**Zymomonas mobilis hslV (ATP-dependent protease subunit HslV)**

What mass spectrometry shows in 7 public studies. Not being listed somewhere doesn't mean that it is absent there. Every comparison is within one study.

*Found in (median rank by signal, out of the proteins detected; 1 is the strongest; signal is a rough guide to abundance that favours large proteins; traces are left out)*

- cultured cells | rank 630 of 1500 (7 studies, 530 to 1000)

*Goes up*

- cellobiose-adapted growth vs glucose growth — cell pellets of Zymomonas mobilis ZM4 expressing Caulobacter crescentus glycosyl hydrolase GH3 — 1.7x (n=3)
- aerobic vs anaerobic growth, rich medium, growth phase — Zymomonas mobilis ZM4 cells grown in rich medium with glucose — 1.8x (n=3)
- aerobic vs anaerobic growth, rich medium, stationary phase — Zymomonas mobilis ZM4 cells grown in rich medium with glucose — 2x (n=3)
- 25% hydrolysate vs minimal medium — Zymomonas mobilis ZM4 cultures grown anaerobically — 1.5x (n=3)
- 50% hydrolysate vs minimal medium — Zymomonas mobilis ZM4 cultures grown anaerobically — 1.7x (n=3)
- 100% hydrolysate vs minimal medium — Zymomonas mobilis ZM4 cultures grown anaerobically — 2x (n=3)
- 0.6 M ethanol vs untreated minimal medium — Zymomonas mobilis ZM4 cultures grown anaerobically — 1.5x (n=3); this study has 3 more such comparisons